LOC101265819 – Endoplasmin homolog, Solanum lycopersicum

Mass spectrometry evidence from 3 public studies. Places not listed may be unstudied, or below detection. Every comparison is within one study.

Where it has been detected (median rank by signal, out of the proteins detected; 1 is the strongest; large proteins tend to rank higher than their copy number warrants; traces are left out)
• stamen | #21 of 2100 (1 study)
• leaf | #270 of 2100 (1 study)

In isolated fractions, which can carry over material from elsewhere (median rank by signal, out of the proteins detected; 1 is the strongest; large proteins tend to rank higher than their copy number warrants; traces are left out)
• phloem exudate | #360 of 1900 (1 study)